## Plasmodium falciparum PF3D7_0722400 – Obg-like ATPase 1

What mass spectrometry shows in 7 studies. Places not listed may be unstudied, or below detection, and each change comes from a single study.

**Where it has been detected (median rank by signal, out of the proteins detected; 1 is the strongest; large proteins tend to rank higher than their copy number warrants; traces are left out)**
* cultured cells [#160 of 3500 (3 studies, 150 to 260)]
* asexual blood stage (Plasmodium falciparum with Homo sapiens) [#220 of 5900 (1 study)]
* stage V gametocytes [#180 of 2300 (1 study)]
* gametocytes [#690 of 4300 (1 study)]
* cultured cells (Plasmodium falciparum with Homo sapiens) [#680 of 2500 (1 study)]

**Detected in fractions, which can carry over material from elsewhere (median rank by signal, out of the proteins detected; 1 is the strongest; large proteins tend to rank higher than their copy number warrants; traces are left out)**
* gametocytes, 25-35% sucrose fraction [#480 of 1600 (1 study)]